**NDKR – Nucleoside diphosphate kinase 1, Oryza sativa [Q07661]**

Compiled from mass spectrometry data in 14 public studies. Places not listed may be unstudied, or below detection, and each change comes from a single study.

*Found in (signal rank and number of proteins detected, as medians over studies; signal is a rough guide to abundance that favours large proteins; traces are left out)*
seed | #33 of 6000 (1 study)
leaf | #94 of 4500 (8 studies, middle half 69 to 240)
leaf (Oryza sativa with Schizotetranychus oryzae) | #45 of 510 (1 study)
leaf (Oryza sativa with Magnaporthe oryzae) | #110 of 2300 (1 study)
anther | #110 of 1700 (1 study)
shoot | #180 of 4300 (1 study)
shoot (Oryza sativa with Rhizoctonia solani) | #200 of 4300 (1 study)
seedling | #430 of 4200 (1 study)
cultured cells | #640 of 1900 (1 study)

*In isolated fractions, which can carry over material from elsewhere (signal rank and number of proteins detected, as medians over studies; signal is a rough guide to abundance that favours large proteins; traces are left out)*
mature grain, starch granules | #30 of 1200 (1 study)
shoot, extracellular vesicles (Oryza sativa with Rhizoctonia solani) | #260 of 3300 (1 study)
shoot, extracellular vesicles | #300 of 3900 (1 study)
leaf, plasma membrane | #380 of 2000 (1 study)
etiolated seedling, plasma membrane | #430 of 1500 (1 study)

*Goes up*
Schizotetranychus oryzae infestation vs control, in leaves of greenhouse-grown Oryza sativa cv. Nipponbare plants: 1.8× (n=3)

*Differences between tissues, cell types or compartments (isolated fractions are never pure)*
seed vs leaf, in Oryza sativa: 2.8× higher (n=3)